## Pseudomonas aeruginosa recA, Protein RecA

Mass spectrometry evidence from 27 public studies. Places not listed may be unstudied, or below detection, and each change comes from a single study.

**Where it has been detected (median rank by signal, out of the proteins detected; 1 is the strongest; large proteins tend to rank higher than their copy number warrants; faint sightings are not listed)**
cultured cells (Pseudomonas aeruginosa with Pseudomonas phage WCHPA-P1): no. 150 of 3400 (1 study)
cultured cells (Pseudomonas aeruginosa with Pseudomonas phage phiKZ): no. 210 of 3000 (2 studies, 150 to 280)
cultured cells: no. 260 of 2600 (21 studies, middle half 200 to 460)
intracellular in epithelial cells (Pseudomonas aeruginosa with Homo sapiens): no. 340 of 4200 (1 study)

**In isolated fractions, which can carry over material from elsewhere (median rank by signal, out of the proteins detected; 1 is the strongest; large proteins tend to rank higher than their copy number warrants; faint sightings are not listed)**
cultured cells, polyphosphate granule-enriched pellet: no. 49 of 720 (1 study)
cultured cells, extracellular vesicles: no. 170 of 1500 (2 studies, 61 to 280)
cultured cells, soluble fraction: no. 240 of 2200 (1 study)
cultured cells, membranes: no. 410 of 3600 (1 study)

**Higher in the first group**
hydrogen peroxide (2 h) vs untreated 2 h control, in Pseudomonas aeruginosa clinical isolate LESB58 grown in cation-adjusted Mueller-Hinton broth: 1.7× (n=4)
hydrogen peroxide (2 h) vs untreated 2 h control, in Pseudomonas aeruginosa clinical isolate LESlike1 grown in cation-adjusted Mueller-Hinton broth: 2.3× (n=4)
nutrient-replete growth vs 48 h nitrogen starvation, in Pseudomonas aeruginosa UCBPP-PA14 cells in MOPS minimal medium: 5.2× (n=4)